**Homo sapiens ALG2 – Alpha-1,3/1,6-mannosyltransferase ALG2 (entries 1 to 205 of 615)**

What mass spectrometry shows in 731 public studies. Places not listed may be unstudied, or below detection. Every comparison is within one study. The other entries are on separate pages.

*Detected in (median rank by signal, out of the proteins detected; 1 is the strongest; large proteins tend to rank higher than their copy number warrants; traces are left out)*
- cardiac endothelial cells  #230 of 8400 (1 study)
- blood outgrowth endothelial cells  #240 of 8300 (1 study)
- liver endothelial cells  #250 of 8400 (1 study)
- lung endothelial cells  #290 of 8500 (1 study)
- brain endothelial cells  #300 of 8500 (1 study)
- kidney endothelial cells  #310 of 8500 (1 study)
- aortic endothelial cells  #350 of 8600 (1 study)
- exocrine pancreas  #770 of 5800 (2 studies, 660 to 880)
- monocyte-derived mature dendritic cells (Homo sapiens with Human alphaherpesvirus 2)  #730 of 3900 (1 study)
- COR-L24 cells  #1200 of 8500 (1 study)
- monocyte-derived mature dendritic cells  #790 of 3900 (1 study)
- mature monocyte-derived dendritic cells (Homo sapiens with human herpesvirus 1)  #780 of 3800 (1 study)
- mature monocyte-derived dendritic cells (Homo sapiens with human herpesvirus 2)  #790 of 3800 (1 study)
- mature monocyte-derived dendritic cells  #790 of 3800 (1 study)
- monocyte-derived mature dendritic cells (Homo sapiens with Human alphaherpesvirus 1)  #800 of 3900 (1 study)
- valve interstitial cells  #1200 of 7600 (1 study)
- bone marrow plasma cells  #1000 of 4900 (2 studies, 710 to 1300)
- SNU-387 cells  #1200 of 6300 (2 studies, 76 to 2400)
- OV231 cells  #1300 of 7200 (1 study)
- Hs 578T cells  #1200 of 5800 (1 study)
- hepatic stellate cells  #1300 of 6400 (1 study)
- induced hepatocytes  #1200 of 5900 (1 study)
- pancreatic islets  #1100 of 4700 (3 studies, 780 to 2300)
- pancreas  #1200 of 4500 (5 studies, 950 to 2000)
- BE(2)-C cells  #1500 of 7400 (1 study)
- Huh7 cells (Homo sapiens with MERS coronavirus)  #1500 of 6900 (1 study)
- astrocytes (Homo sapiens with Severe acute respiratory syndrome coronavirus 2)  #1400 of 5600 (1 study)
- fibroblasts (Homo sapiens with Human betaherpesvirus 5)  #1600 of 6900 (1 study)
- placenta barrier model  #1600 of 7000 (1 study)
- iPSC-derived endothelial cells  #1600 of 6700 (1 study)
- bile duct  #1300 of 4600 (1 study)
- NCI-H660 cells  #1900 of 9500 (1 study)
- cholangiocytes  #1700 of 7500 (1 study)
- prostate tumor orthograft (Homo sapiens with Mus musculus)  #1100 of 3000 (1 study)
- U-87 MG cells  #1700 of 7400 (3 studies, 1400 to 2100)
- astrocytes (Homo sapiens with Human immunodeficiency virus 1 with Severe acute respiratory syndrome coronavirus 2)  #1500 of 5600 (1 study)
- granulosa cells  #1400 of 4600 (3 studies, 1200 to 1700)
- skin tumor  #1600 of 6500 (1 study)
- mesenchymal stem cells  #1700 of 6800 (3 studies, 1200 to 2800)
- monocyte-derived macrophages  #1500 of 5700 (7 studies, 1400 to 3000)
- SU.86.86 cells  #1800 of 7900 (1 study)
- dermal fibroblasts  #1500 of 5700 (9 studies, middle half 1500 to 1600)
- HFF-1 cells (Homo sapiens with Human betaherpesvirus 5)  #1500 of 5100 (1 study)
- prostate cancer organoids  #1700 of 7100 (1 study)
- MM.1S cells  #1500 of 5400 (7 studies, 1200 to 3600)
- craniopharyngioma  #1200 of 3600 (1 study)
- HBLAK cells  #1000 of 2400 (1 study)
- placental villi (Homo sapiens with Zika virus)  #1200 of 3200 (1 study)
- PEO1 cells  #1700 of 6300 (1 study)
- PSN1 cells  #2000 of 8900 (1 study)
- lentoid bodies  #2000 of 8700 (1 study)
- primary hepatocytes  #1600 of 5400 (2 studies, 1500 to 1700)
- cervical squamous cell carcinoma cells  #1700 of 6300 (1 study)
- proximal tubular epithelial cells  #1700 of 6400 (1 study)
- articular chondrocytes  #1900 of 7200 (1 study)
- iPSC-derived microglia  #1800 of 6700 (2 studies, 1600 to 2000)
- Flp-In T-REx 293 cells  #2000 of 8300 (1 study)
- patient-derived glioblastoma cells  #1400 of 4100 (1 study)
- placental villi  #1300 of 3200 (1 study)
- AsPC-1 cells  #1900 of 6700 (1 study)
- HCC1937 cells  #1500 of 4100 (1 study)
- cultured cancer cells  #2100 of 8300 (1 study)
- HCT-15 cells  #1800 of 5900 (2 studies, 1000 to 2500)
- Huh7 cells (Homo sapiens with Severe acute respiratory syndrome coronavirus 2)  #2000 of 7600 (1 study)
- MFM223 and MDA-MB-231 cells  #1900 of 6900 (1 study)
- Huh7 cells (Homo sapiens with SARS coronavirus)  #1900 of 6500 (1 study)
- pericytes  #1900 of 6500 (1 study)
- hepatocytes  #1400 of 3800 (6 studies, 970 to 1700)
- kidney organoids  #1500 of 4200 (1 study)
- glioblastoma cells  #2000 of 7200 (3 studies, 1900 to 3400)
- iris  #1200 of 2800 (1 study)
- tumor pericytes  #1800 of 5600 (1 study)
- pancreatic cancer cells  #1900 of 6300 (3 studies, 1600 to 3400)
- A-498 cells  #2100 of 7400 (1 study)
- colon mucosa  #1700 of 4900 (1 study)
- MRC-5 cells (Homo sapiens with Simian adenovirus Y25 with Severe acute respiratory syndrome coronavirus 2)  #1800 of 5900 (1 study)
- bronchoalveolar lavage fluid  #1600 of 4600 (1 study)
- astrocytes  #1700 of 4800 (2 studies, 1300 to 2100)
- liver sinusoidal endothelial cells  #2000 of 6800 (1 study)
- RH36 cells  #1600 of 4300 (1 study)
- pleura  #1800 of 5500 (1 study)
- N/TERT-1 keratinocytes  #2000 of 6900 (1 study)
- pancreatic β-like cell spheroids  #1200 of 2400 (1 study)
- placenta  #1300 of 2500 (1 study)
- iPSC-derived cardioids  #1700 of 4600 (1 study)
- Huh7 cells  #2200 of 7400 (9 studies, middle half 2000 to 3000)
- iPSC-derived macrophages  #2100 of 7200 (2 studies, 1300 to 3000)
- adrenal gland  #2000 of 6300 (3 studies, 2000 to 2500)
- liver spheroids  #2000 of 5900 (1 study)
- stem cell-derived cardiomyocyte aggregates  #1600 of 4000 (1 study)
- liver  #1800 of 4800 (17 studies, middle half 1500 to 2200)
- SCC61 cells  #1500 of 3300 (1 study)
- colorectal tumor  #2300 of 8000 (2 studies, 1300 to 3300)
- organotypic epidermis  #2100 of 6700 (1 study)
- AMO-1 cells  #1900 of 5300 (1 study)
- hepatocyte spheroids  #1500 of 3200 (3 studies, 1300 to 2000)
- GAMG cells  #2200 of 7000 (2 studies, 1300 to 3000)
- skin organoid epidermis  #2200 of 7100 (1 study)
- iPSC-derived astrocytes  #2100 of 6800 (4 studies, 1200 to 2600)
- IMR-90 cells  #2300 of 7500 (1 study)
- HUVEC  #2300 of 7500 (4 studies, 240 to 3400)
- OVCAR-3 cells  #2500 of 8700 (2 studies, 2000 to 3000)
- LS1034 cells  #2400 of 7900 (1 study)
- DU145 cells  #2100 of 6200 (2 studies, 1700 to 2500)
- MRC-5 cells  #1800 of 4700 (2 studies, 1700 to 1900)
- HLE-B3 cells  #1800 of 4600 (1 study)
- pheochromocytoma cells  #1600 of 3600 (1 study)
- NUGC-4 cells  #1300 of 2300 (1 study)
- HepG2 cells  #2200 of 6400 (18 studies, middle half 1800 to 2300)
- fibroblasts  #2000 of 5700 (6 studies, 1200 to 4000)
- oral squamous cell carcinoma  #1800 of 4600 (1 study)
- HepAD38 cells  #1800 of 4400 (1 study)
- myotubes  #1900 of 4800 (1 study)
- BT-20 cells  #2100 of 6000 (2 studies, 1800 to 2500)
- limbal epithelial stem cells  #1800 of 4100 (1 study)
- OE19 cells  #1600 of 3200 (1 study)
- anterior lens capsule  #2100 of 5500 (1 study)
- jejunal mucosa  #2200 of 6400 (1 study)
- NCI-H1975 cells  #2500 of 7900 (1 study)
- HaCaT cells  #2400 of 7500 (4 studies, 600 to 2600)
- jejunal enterocytes  #2200 of 6200 (1 study)
- thoracic aorta  #2300 of 6800 (1 study)
- UM-UC-3 cells  #2000 of 5200 (1 study)
- OPM-2 cells  #2600 of 8100 (1 study)
- intestinal organoid monolayers (Homo sapiens with microbial community)  #2300 of 6300 (1 study)
- endothelial cells  #1900 of 4300 (1 study)
- D283 Med cells  #2800 of 9600 (1 study)
- lung microvascular endothelial cells  #2000 of 4600 (1 study)
- H4 cells  #2100 of 5100 (1 study)
- LNCaP cells  #2300 of 6400 (4 studies, 1500 to 3600)
- HaCaT cells (Homo sapiens with Human alphaherpesvirus 1)  #2400 of 6600 (1 study)
- OECM-1 cells  #2400 of 6700 (1 study)
- BxPC-3 cells  #1700 of 3400 (2 studies)
- breast tumor  #2000 of 4600 (3 studies, 1300 to 2600)
- kidney  #1900 of 4200 (4 studies, 1700 to 2300)
- BJ fibroblasts  #1500 of 2500 (1 study)
- hTERT-BJ-5ta fibroblasts  #1400 of 2300 (1 study)
- LGG275 astrocytoma cells  #2200 of 5300 (1 study)
- CD4+ T cells  #2600 of 7700 (2 studies, 2200 to 3000)
- skin fibroblasts  #2000 of 4500 (5 studies, 1500 to 2700)
- MOLM-13 cells  #2400 of 6600 (2 studies, 1700 to 3100)
- MNT-1 cells  #2300 of 5800 (2 studies, 2100 to 2500)
- MDA-MB-231 cells  #2100 of 4800 (24 studies, middle half 1700 to 3000)
- Ishikawa cells  #2200 of 5400 (2 studies, 2000 to 2400)
- pericytes (Homo sapiens with Human immunodeficiency virus 1 with Severe acute respiratory syndrome coronavirus 2)  #2400 of 6500 (1 study)
- keratinocytes  #2000 of 4300 (3 studies, 980 to 2700)
- urothelial tumoroids  #1900 of 3800 (1 study)
- TT cells  #2700 of 8100 (1 study)
- KYSE-270 cells  #2800 of 8300 (1 study)
- adipose-derived stem cells  #1700 of 3100 (1 study)
- JeKo-1 cells  #2300 of 5500 (1 study)
- adipocytes  #1900 of 3700 (2 studies, 1400 to 2400)
- iPSC-derived retinal pigment epithelium  #2700 of 7600 (1 study)
- patient-derived tumoroids  #2500 of 6600 (1 study)
- circulating osteoprogenitor cells  #1700 of 2900 (1 study)
- pericytes (Homo sapiens with Severe acute respiratory syndrome coronavirus 2)  #2500 of 6500 (1 study)
- liver metastasis  #2600 of 7000 (1 study)
- A549 cells (Homo sapiens with Influenza A virus)  #2600 of 7100 (4 studies, 1700 to 2900)
- BT-549 cells  #2700 of 7200 (2 studies, 2500 to 2800)
- NB1 cells  #2900 of 8300 (2 studies, 2800 to 2900)
- bone marrow mesenchymal stromal cells  #2200 of 4800 (2 studies, 1800 to 2500)
- H1299 cells  #2700 of 7500 (2 studies, 2200 to 3200)
- SCC-25 cells  #1800 of 3300 (1 study)
- skin  #2200 of 4700 (5 studies, 1900 to 3500)
- RD cells  #2800 of 7700 (2 studies, 2700 to 2900)
- DKFZ-BT66 cells  #2400 of 5700 (1 study)
- AML cells  #2500 of 6000 (1 study)
- foreskin fibroblasts  #2700 of 7200 (1 study)
- cardiac fibroblasts  #2000 of 3900 (1 study)
- substantia nigra  #2300 of 5200 (1 study)
- kidney tubulointerstitium  #2600 of 6800 (1 study)
- fibroblasts (Homo sapiens with human cytomegalovirus)  #2600 of 6600 (1 study)
- pluripotent stem cells  #2400 of 5600 (1 study)
- glioma stem cells  #3000 of 8500 (2 studies, 2600 to 3400)
- pancreatic stroma  #2400 of 5300 (1 study)
- neuroepithelial stem cells  #1800 of 3200 (1 study)
- HFE145 cells  #1600 of 2400 (1 study)
- Caco-2 cells (Homo sapiens with Severe acute respiratory syndrome coronavirus 2)  #2500 of 6100 (2 studies, 2400 to 2700)
- cerebral organoids  #2800 of 7200 (4 studies, 2300 to 3100)
- HSMM-C3 cells  #2100 of 4100 (1 study)
- AGS cells  #2400 of 5300 (3 studies, 1600 to 3600)
- pancreatic tumor  #3000 of 8200 (2 studies, 2700 to 3300)
- BJ-5ta cells  #2600 of 6400 (1 study)
- osteosarcoma cells  #2800 of 7100 (1 study)
- cultured adipocytes  #2600 of 6000 (1 study)
- HEK293 Flp-In cells  #3000 of 8400 (1 study)
- gingival fibroblasts (Homo sapiens with Human alphaherpesvirus 1)  #2400 of 5200 (1 study)
- osteoblasts  #2800 of 7100 (1 study)
- urothelial tumor cells  #2000 of 3700 (1 study)
- enteroids  #2600 of 6300 (1 study)
- differentiated neurons  #1900 of 3200 (1 study)
- HT-29 cells  #3200 of 9100 (3 studies, 2900 to 4900)
- SK-MEL-28 cells  #3500 of 11000 (1 study)
- C3A cells  #2000 of 3400 (1 study)
- pancreatic duct-like organoids  #2400 of 5200 (2 studies, 2100 to 2700)
- sperm  #2400 of 5000 (3 studies, 2300 to 2600)
- DLD-1 cells  #3000 of 7800 (4 studies, 2200 to 4000)
- NCI-H23 cells  #2600 of 6100 (2 studies, 1900 to 3400)
- macrophages  #2000 of 3600 (2 studies, 1800 to 2300)
- synovial fibroblasts  #2600 of 6000 (1 study)
- exocrine pancreas parenchyma  #1700 of 2500 (1 study)
- Calu-3 cells  #2900 of 7400 (2 studies, 2200 to 3600)
- ovarian tumor  #2900 of 7300 (3 studies, 2000 to 4600)
- MKN45 cells  #1700 of 2400 (1 study)
- microglia  #2900 of 7200 (1 study)